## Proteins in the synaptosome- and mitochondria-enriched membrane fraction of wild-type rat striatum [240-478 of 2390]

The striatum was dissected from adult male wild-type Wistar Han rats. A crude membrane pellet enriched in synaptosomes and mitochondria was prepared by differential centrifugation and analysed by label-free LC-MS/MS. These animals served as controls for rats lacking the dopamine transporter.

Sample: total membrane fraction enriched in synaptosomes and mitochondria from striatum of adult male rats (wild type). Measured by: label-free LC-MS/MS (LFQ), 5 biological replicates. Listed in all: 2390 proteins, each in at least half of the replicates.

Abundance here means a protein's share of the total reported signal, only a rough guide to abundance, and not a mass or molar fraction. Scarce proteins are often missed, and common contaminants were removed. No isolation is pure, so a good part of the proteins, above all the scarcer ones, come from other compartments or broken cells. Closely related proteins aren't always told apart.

Rank	Symbol	Protein	Share (%)	Detected in	Usual location
240	Myh10	Myosin-10	0.076	5/5	cell projection and lamellipodium
241	Epb41l2	Erythrocyte membrane protein band 4.1-like 2	0.076	5/5	
242	Atp1b2	Sodium/potassium-transporting ATPase subunit beta-2	0.076	5/5	cell membrane
243	LOC685596	Cytochrome b-c1 complex subunit 7	0.076	5/5	
244	Npepps	Aminopeptidase	0.076	5/5	
245	Ina	Alpha-internexin	0.075	5/5	
246	Prkcb	Protein kinase C	0.075	5/5	
247	Prdx1	Peroxiredoxin-1	0.074	5/5	cytoplasm
248	Ndufa9	NADH dehydrogenase [ubiquinone] 1 alpha subcomplex subunit 9, mitochondrial	0.074	5/5	mitochondrion
249	Dnm1l	Dynamin-1-like protein	0.074	5/5	cytoplasm and cytosol
250	Phb2	Prohibitin-2	0.074	5/5	mitochondrion and cytoplasm
251	Ndufv2	NADH dehydrogenase [ubiquinone] flavoprotein 2, mitochondrial	0.073	5/5	mitochondrion
252	Ppp1r1b	Protein phosphatase 1 regulatory subunit 1B	0.073	5/5	cytoplasm
253	Add1	Alpha-adducin	0.073	5/5	cytoplasm and cytoskeleton
254	Ncdn	Neurochondrin	0.072	5/5	cytoplasm and cytosol
255	Cct8	T-complex protein 1 subunit theta	0.07	5/5	
256	Baiap2	BAR/IMD domain-containing adapter protein 2	0.07	5/5	cytoplasm and membrane
257	Opa1	Dynamin-like GTPase OPA1, mitochondrial	0.07	5/5	mitochondrion
258	Cct2	T-complex protein 1 subunit beta	0.07	5/5	cytoplasm
259	Atp6v1c1	V-type proton ATPase subunit C 1	0.07	5/5	cytoplasmic vesicle and secretory vesicle
260	Syngap1	Ras/Rap GTPase-activating protein SynGAP	0.07	5/5	membrane and synapse
261	Cand1	Cullin-associated NEDD8-dissociated protein 1	0.069	5/5	cytoplasm and nucleus
262	Sccpdh	Saccharopine dehydrogenase-like oxidoreductase	0.069	5/5	
263	Cox6c2/Cox6c1	Cytochrome c oxidase subunit 6C-2	0.069	5/5	mitochondrion
264	Epb41l1	Band 4.1-like protein 1	0.069	5/5	cytoplasm and cytoskeleton
265	Cadm2	Cell adhesion molecule 2	0.068	5/5	cell membrane and synapse
266	Crym	Ketimine reductase mu-crystallin	0.068	5/5	cytoplasm
267	Tmsb4x	Thymosin beta-4	0.068	5/5	cytoplasm and cytoskeleton
268	Septin3	Neuronal-specific septin-3	0.068	5/5	cytoplasm and cytoskeleton
269	Camkv	CaM kinase-like vesicle-associated protein	0.067	5/5	cell membrane and cytoplasmic vesicle membrane
270	Mark2	Serine/threonine-protein kinase MARK2	0.067	5/5	cell membrane and lateral cell membrane
271	Gnal	Guanine nucleotide-binding protein G(olf) subunit alpha	0.067	5/5	cell membrane
272	Ttyh1	Protein tweety homolog 1	0.067	5/5	cell membrane
273	A0A140TAA1		0.066	5/5	
274	Rab2a	small monomeric GTPase	0.066	5/5	
275	Gda	Guanine deaminase	0.066	5/5	
276	Atp5f1d	ATP synthase F(1) complex subunit delta, mitochondrial	0.066	5/5	mitochondrion
277	Aak1	AP2-associated protein kinase 1	0.066	5/5	cell membrane and membrane
278	P56571	ES1 protein homolog, mitochondrial	0.065	5/5	mitochondrion
279	Septin8	Septin-8	0.065	5/5	cytoplasm and cytoskeleton
280	Letm1	Mitochondrial proton/calcium exchanger protein	0.064	5/5	mitochondrion
281	Map2k1	Dual specificity mitogen-activated protein kinase kinase 1	0.064	5/5	cytoplasm and cytoskeleton
282	Hsp90b1	Endoplasmin	0.063	5/5	endoplasmic reticulum and sarcoplasmic reticulum lumen
283	Ndufa4		0.063	5/5	
284	Nnt	NAD(P) transhydrogenase, mitochondrial	0.063	5/5	
285	Ahcyl1	S-adenosylhomocysteine hydrolase-like protein 1	0.063	5/5	endoplasmic reticulum and cytoplasm
286	Ndufs3	NADH dehydrogenase [ubiquinone] iron-sulfur protein 3, mitochondrial	0.062	5/5	
287	Aldh2	aldehyde dehydrogenase (NAD(+))	0.062	5/5	
288	Pcp4	Calmodulin regulator protein PCP4	0.062	5/5	
289	Atp6v1d	V-type proton ATPase subunit D	0.062	5/5	
290	Rab6b	Ras-related protein Rab-6B	0.062	5/5	
291	Cd47	Leukocyte surface antigen CD47	0.062	5/5	
292	Fkbp1a	Peptidyl-prolyl cis-trans isomerase FKBP1A	0.062	5/5	cytoplasm and cytosol
293	Napg	Gamma-soluble NSF attachment protein	0.061	5/5	
294	Pc	Pyruvate carboxylase, mitochondrial	0.061	5/5	mitochondrion
295	Plcb1	1-phosphatidylinositol 4,5-bisphosphate phosphodiesterase beta-1	0.061	5/5	nucleus and cytoplasm
296	Hsph1	Heat shock protein 105 kDa	0.061	5/5	cytoplasm
297	Necap1	Adaptin ear-binding coat-associated protein 1	0.061	5/5	cytoplasmic vesicle and clathrin-coated vesicle membrane
298	Ywhaq	14-3-3 protein theta	0.06	5/5	cytoplasm
299	Fh	Fumarate hydratase, mitochondrial	0.06	5/5	mitochondrion and cytoplasm
300	Wdr1	WD repeat-containing protein 1	0.059	5/5	cytoplasm and cytoskeleton
301	Cct4	T-complex protein 1 subunit delta	0.058	5/5	cytoplasm and melanosome
302	Dpp6	A-type potassium channel modulatory protein DPP6	0.058	5/5	cell membrane
303	Ndufb10	NADH dehydrogenase [ubiquinone] 1 beta subcomplex subunit 10	0.058	5/5	
304	Akap5	A-kinase anchor protein 5	0.058	5/5	postsynaptic recycling endosome membrane and cell projection
305	Ca2	Carbonic anhydrase 2	0.058	5/5	cytoplasm and cell membrane
306	Eef2	Elongation factor 2	0.058	5/5	cytoplasm and nucleus
307	Hapln1	Hyaluronan and proteoglycan link protein 1	0.057	5/5	secreted and extracellular space
308	Gnaz	Guanine nucleotide-binding protein G(z) subunit alpha	0.057	5/5	membrane
309	Cct3	T-complex protein 1 subunit gamma	0.057	5/5	cytoplasm
310	Mif	Macrophage migration inhibitory factor	0.056	5/5	secreted and cytoplasm
311	Tcp1	T-complex protein 1 subunit alpha	0.056	5/5	cytoplasm and cytosol
312	Cox7a2	Cytochrome c oxidase subunit 7A2, mitochondrial	0.056	5/5	mitochondrion
313	Atp5mf	ATP synthase F(0) complex subunit f, mitochondrial	0.055	5/5	mitochondrion
314	Adcy5	Adenylate cyclase type 5	0.055	5/5	cell membrane and cell projection
315	Dctn2	Dynactin subunit 2	0.055	5/5	cytoplasm and cytoskeleton
316	Ctsd	Cathepsin D	0.054	5/5	lysosome and melanosome
317	Slc8a2	Sodium/calcium exchanger 2	0.054	5/5	cell membrane and basolateral cell membrane
318	Ndufa13	NADH dehydrogenase [ubiquinone] 1 alpha subcomplex subunit 13	0.053	5/5	
319	Septin6	Septin	0.053	5/5	
320	Shank3	SH3 and multiple ankyrin repeat domains protein 3	0.053	5/5	cytoplasm and postsynaptic density
321	Maob	Amine oxidase [flavin-containing] B	0.052	5/5	mitochondrion
322	Cplx2	Complexin-2	0.052	5/5	cytoplasm and cytosol
323	Capza2	F-actin-capping protein subunit alpha-2	0.052	5/5	
324	Palm	Paralemmin-1	0.052	5/5	cell membrane and cell projection
325	Cd81	CD81 antigen	0.052	5/5	cell membrane and basolateral cell membrane
326	Slc4a4	Anion exchange protein	0.052	5/5	
327	Ppp1ca	Serine/threonine-protein phosphatase PP1-alpha catalytic subunit	0.051	5/5	cytoplasm and nucleus
328	Sfxn3	Sideroflexin-3	0.051	5/5	mitochondrion
329	Suclg1	Succinate--CoA ligase [ADP/GDP-forming] subunit alpha, mitochondrial	0.051	5/5	mitochondrion
330	Rtn3	Reticulon-3	0.051	5/5	endoplasmic reticulum and Golgi
331	Omg	Oligodendrocyte-myelin glycoprotein	0.051	5/5	
332	Aldh1a1	Aldehyde dehydrogenase 1A1	0.051	5/5	cytoplasm and cytosol
333	Nckap1	Nck-associated protein 1	0.051	5/5	cell membrane and cell projection
334	Lgi1	Leucine-rich glioma-inactivated protein 1	0.051	5/5	secreted and synapse
335	Wdr7	WD repeat-containing protein 7	0.051	5/5	
336	Maoa	Amine oxidase [flavin-containing] A	0.051	5/5	mitochondrion
337	Cap2	Adenylyl cyclase-associated protein 2	0.051	5/5	cell membrane
338	Rab1A	Ras-related protein Rab-1A	0.05	5/5	Golgi and endoplasmic reticulum
339	Ppp3r1	Calcineurin subunit B type 1	0.05	5/5	cytoplasm and cytosol
340	Mtch2	Mitochondrial carrier 2	0.05	5/5	
341	Ntm	Neurotrimin	0.05	5/5	cell membrane
342	Rab7a	Ras-related protein Rab-7a	0.05	5/5	cytoplasmic vesicle and phagosome membrane
343	Cadm3	Cell adhesion molecule 3	0.05	5/5	cell membrane and cell junction
344	Fscn1	Fascin	0.049	5/5	cytoplasm and cytosol
345	Rab11b/Rab11a	Ras-related protein Rab-11B	0.049	5/5	recycling endosome membrane and cytoplasmic vesicle
346	Dpysl4	Dihydropyrimidinase-related protein 4	0.049	5/5	cytoplasm
347	Cct5	T-complex protein 1 subunit epsilon	0.049	5/5	cytoplasm and cytoskeleton
348	Atp6v1h	V-type proton ATPase subunit H	0.048	5/5	
349	Atp8a1	Phospholipid-transporting ATPase	0.048	5/5	
350	Cct6a	T-complex protein 1 subunit zeta	0.048	5/5	
351	Cpne5	Copine-5	0.047	5/5	
352	Psat1	Phosphoserine aminotransferase	0.047	5/5	
353	Actr3	Actin-related protein 3	0.047	5/5	cytoplasm and cytoskeleton
354	Map4	Microtubule-associated protein	0.047	5/5	
355	Cadps	Calcium-dependent secretion activator 1	0.046	5/5	synapse and cytoplasmic vesicle
356	Nipsnap1	Nipsnap homolog 1	0.046	5/5	
357	Pcmt1	Protein-L-isoaspartate(D-aspartate) O-methyltransferase	0.046	5/5	cytoplasm and cytosol
358	Lsamp	Limbic system-associated membrane protein	0.046	5/5	cell membrane
359	Aqp4	Aquaporin-4	0.046	5/5	cell membrane and basolateral cell membrane
360	Th	Tyrosine 3-monooxygenase	0.045	5/5	cytoplasm and perinuclear region
361	Calr	Calreticulin	0.045	5/5	endoplasmic reticulum and cytoplasm
362	Dctn1	Dynactin subunit 1	0.045	5/5	cytoplasm and cytoskeleton
363	Vps35	Vacuolar protein sorting-associated protein 35	0.045	5/5	
364	Sdhb	Succinate dehydrogenase [ubiquinone] iron-sulfur subunit, mitochondrial	0.045	5/5	mitochondrion
365	Usp5	Ubiquitin carboxyl-terminal hydrolase	0.044	5/5	
366	Tuba1b	Tubulin alpha-1B chain	0.044	3/5	cytoplasm and cytoskeleton
367	Acly	ATP-citrate synthase	0.043	5/5	cytoplasm and cytosol
368	Cyfip2	Cytoplasmic FMR1-interacting protein	0.043	5/5	
369	Dlg2	Disks large homolog 2	0.043	5/5	cell membrane and postsynaptic density
370	Arpc2	Actin-related protein 2/3 complex subunit 2	0.043	5/5	cytoplasm and cytoskeleton
371	Add2	Beta-adducin	0.043	5/5	cytoplasm and cytoskeleton
372	L1cam	L1 cell adhesion molecule	0.043	5/5	
373	Srcin1	SRC kinase signaling inhibitor 1	0.043	5/5	cytoplasm and cytoskeleton
374	Rab14	Ras-related protein Rab-14	0.043	5/5	recycling endosome and early endosome membrane
375	Ndufa2	NADH dehydrogenase [ubiquinone] 1 alpha subcomplex subunit 2	0.043	5/5	
376	Anxa6	Annexin A6	0.042	5/5	cytoplasm and melanosome
377	Rhoa	Transforming protein RhoA	0.042	5/5	cell membrane and cytoplasm
378	Auh	Methylglutaconyl-CoA hydratase, mitochondrial	0.042	5/5	mitochondrion
379	Sirt2	NAD-dependent protein deacetylase sirtuin-2	0.042	5/5	nucleus and cytoplasm
380	Mog	Myelin-oligodendrocyte glycoprotein	0.041	5/5	membrane
381	LOC683884	Acyl carrier protein	0.041	5/5	
382	Sfxn1	Sideroflexin-1	0.04	5/5	mitochondrion
383	Prdx3	Thioredoxin-dependent peroxide reductase, mitochondrial	0.04	5/5	mitochondrion and cytoplasm
384	Cntnap1	Contactin-associated protein 1	0.04	5/5	membrane and cell junction
385	Rap1b	Ras-related protein Rap-1b	0.04	5/5	cell membrane and cytoplasm
386	Vcan	Versican core protein	0.04	5/5	secreted and extracellular space
387	Plec	Plectin	0.039	5/5	cytoplasm and cytoskeleton
388	Acsl6	Long-chain-fatty-acid--CoA ligase 6	0.039	5/5	mitochondrion and peroxisome
389	Hadha	Trifunctional enzyme subunit alpha, mitochondrial	0.039	5/5	mitochondrion
390	Ndufb4	NADH dehydrogenase [ubiquinone] 1 beta subcomplex subunit 4	0.039	5/5	
391	Vat1	Synaptic vesicle membrane protein VAT-1 homolog	0.039	5/5	cytoplasm and mitochondrion
392	Atp6v1g2	V-type proton ATPase subunit G	0.039	5/5	
393	Cplx1	Complexin-1	0.039	5/5	cytoplasm and cytosol
394	Oxct1	Succinyl-CoA:3-ketoacid coenzyme A transferase 1, mitochondrial	0.039	5/5	mitochondrion
395	Prkacb	cAMP-dependent protein kinase catalytic subunit beta	0.038	5/5	cytoplasm and cell membrane
396	Phf24	PHD finger protein 24	0.038	5/5	
397	Alcam	CD166 antigen	0.038	5/5	cell membrane and cell projection
398	Capzb	F-actin-capping protein subunit beta	0.038	5/5	cytoplasm and cytoskeleton
399	Icam5	Intercellular adhesion molecule 5	0.038	5/5	
400	Cct7	T-complex protein 1 subunit eta	0.038	5/5	
401	Cox6b1		0.038	5/5	
402	Apoe	Apolipoprotein E	0.038	5/5	secreted and extracellular space
403	Fahd2a	Oxaloacetate tautomerase Fahd2a, mitochondrial	0.038	5/5	mitochondrion
404	Gstm1	Glutathione S-transferase Mu 1	0.037	5/5	cytoplasm
405	Arpc4		0.037	5/5	
406	Anxa3	Annexin A3	0.037	5/5	
407	Slc17a7	Vesicular glutamate transporter 1	0.037	5/5	cytoplasmic vesicle and secretory vesicle
408	Arpc1a	Actin-related protein 2/3 complex subunit 1A	0.037	5/5	cytoplasm and cytoskeleton
409	Canx	Calnexin	0.037	5/5	endoplasmic reticulum and mitochondrion
410	Me3	Malic enzyme	0.037	5/5	
411	Sfxn5	Sideroflexin-5	0.036	5/5	mitochondrion
412	Eef1a2	Elongation factor 1-alpha 2	0.036	5/5	endoplasmic reticulum
413	Dgkb	Diacylglycerol kinase beta	0.036	5/5	postsynaptic cell membrane and cell membrane
414	Aldh6a1	Methylmalonate-semialdehyde/malonate-semialdehyde dehydrogenase [acylating], mitochondrial	0.036	5/5	mitochondrion
415	Fasn	Fatty acid synthase	0.036	5/5	cytoplasm and melanosome
416	Wasf1	Actin-binding protein WASF1	0.036	5/5	cytoplasm and cytoskeleton
417	Gnai1	Guanine nucleotide-binding protein G(i) subunit alpha-1	0.036	5/5	nucleus and cytoplasm
418	Rab5c	small monomeric GTPase	0.036	5/5	
419	Phactr1	Phosphatase and actin regulator 1	0.036	5/5	cytoplasm and synapse
420	Ddah1	N(G),N(G)-dimethylarginine dimethylaminohydrolase 1	0.036	5/5	
421	Gria2	Glutamate receptor	0.036	5/5	
422	Pfn1	Profilin-1	0.036	5/5	cytoplasm and cytoskeleton
423	Gpr158	Metabotropic glycine receptor	0.036	5/5	cell membrane and postsynaptic cell membrane
424	C1qbp	Complement component 1 Q subcomponent-binding protein, mitochondrial	0.035	5/5	mitochondrion and nucleus
425	Ak1	Adenylate kinase isoenzyme 1	0.035	5/5	cytoplasm
426	Gng3	Guanine nucleotide-binding protein subunit gamma	0.035	5/5	
427	Stip1	Stress-induced-phosphoprotein 1	0.034	5/5	cytoplasm and nucleus
428	Rps3	Small ribosomal subunit protein uS3	0.034	5/5	cytoplasm and nucleus
429	Oxr1	Oxidation resistance protein 1	0.034	5/5	mitochondrion
430	Hsd17b10	3-hydroxyacyl-CoA dehydrogenase type-2	0.034	5/5	mitochondrion
431	Actr1b	Beta-centractin	0.034	5/5	
432	Ahcy	Adenosylhomocysteinase	0.034	5/5	cytoplasm and melanosome
433	Slc6a3	Sodium-dependent dopamine transporter	0.034	5/5	cell membrane and cell projection
434	Acot7	Cytosolic acyl coenzyme A thioester hydrolase	0.034	5/5	cytoplasm and cytosol
435	Ube2n	Ubiquitin-conjugating enzyme E2 N	0.034	5/5	
436	Atp1b3	Sodium/potassium-transporting ATPase subunit beta-3	0.034	5/5	apical cell membrane and basolateral cell membrane
437	Vapa	Vesicle-associated membrane protein-associated protein A	0.033	5/5	endoplasmic reticulum and cell membrane
438	Cacna2d1	Voltage-dependent calcium channel subunit alpha-2/delta-1	0.033	5/5	membrane and cell membrane
439	Mal2	MAL2A	0.033	5/5	
440	Ddt	D-dopachrome decarboxylase	0.033	5/5	cytoplasm
441	Akr1a1	Aldo-keto reductase family 1 member A1	0.033	5/5	cytoplasm and cytosol
442	Hepacam	Hepatic and glial cell adhesion molecule	0.033	5/5	
443	Hnrnpk	Heterogeneous nuclear ribonucleoprotein K	0.033	5/5	cytoplasm and nucleus
444	Hbb-b1	Globin a1	0.033	5/5	
445	Synpo	Synaptopodin	0.033	5/5	cytoplasm and cytoskeleton
446	Pcsk1n	ProSAAS	0.033	5/5	secreted and Golgi
447	Septin2	Septin-2	0.032	5/5	cytoplasm and cytoskeleton
448	Ncan	Neurocan core protein	0.032	5/5	secreted
449	Actbl2	Actin, beta-like 2	0.031	5/5	
450	A0A0G2QC06		0.031	5/5	
451	Atp6v1f	V-type proton ATPase subunit F	0.031	5/5	cytoplasmic vesicle and secretory vesicle
452	Hras	GTPase HRas	0.031	5/5	cell membrane and Golgi
453	Rap1gds1	Rap1 GTPase-GDP dissociation stimulator 1	0.031	5/5	
454	Arl8a	ADP-ribosylation factor like GTPase 8A	0.031	5/5	
455	Ndufs4	NADH dehydrogenase [ubiquinone] iron-sulfur protein 4, mitochondrial	0.031	5/5	mitochondrion
456	Ctbp1	C-terminal-binding protein 1	0.031	5/5	cytoplasm and nucleus
457	Nipsnap2	Glioblastoma amplified sequence	0.031	5/5	
458	Hspa4l	Heat shock 70 kDa protein 4L	0.031	5/5	
459	Bcan	Brevican core protein	0.031	5/5	secreted and extracellular space
460	Ptprz1	Receptor-type tyrosine-protein phosphatase zeta	0.031	5/5	cell membrane and secreted
461	Rpsa	Small ribosomal subunit protein uS2	0.031	5/5	cell membrane and cytoplasm
462	Dynll2	Dynein light chain 2, cytoplasmic	0.031	5/5	cytoplasm and cytoskeleton
463	Actn2	Actinin alpha 2	0.031	5/5	
464	Ap1b1	AP-1 complex subunit beta-1	0.031	5/5	Golgi and cytoplasmic vesicle
465	Samm50	Sorting and assembly machinery component 50 homolog	0.03	5/5	mitochondrion and cytoplasm
466	Dnajc6	Auxilin	0.03	5/5	
467	Rap2b	Ras-related protein Rap-2b	0.03	5/5	recycling endosome membrane
468	Lap3	Cytosol aminopeptidase	0.03	5/5	cytoplasm
469	Slc25a13	Electrogenic aspartate/glutamate antiporter SLC25A13, mitochondrial	0.03	5/5	mitochondrion
470	Strn	Striatin	0.03	5/5	cytoplasm and membrane
471	Mapre3	Microtubule-associated protein RP/EB family member 3	0.03	5/5	cytoplasm and cytoskeleton
472	Stmn1	Stathmin	0.03	5/5	cytoplasm and cytoskeleton
473	Pgrmc1	Membrane-associated progesterone receptor component 1	0.03	5/5	microsome membrane and smooth endoplasmic reticulum membrane
474	Sgip1	SH3-containing GRB2-like protein 3-interacting protein 1	0.03	5/5	membrane and clathrin-coated pit
475	Pdxk	Pyridoxal kinase	0.03	5/5	cytoplasm and cytosol
476	Atp2b4	Plasma membrane calcium-transporting ATPase 4	0.029	5/5	cell membrane and cell projection
477	Ppp1r7	Protein phosphatase 1 regulatory subunit 7	0.029	5/5	nucleus
478	Scrn1	Secernin-1	0.029	5/5	cytoplasm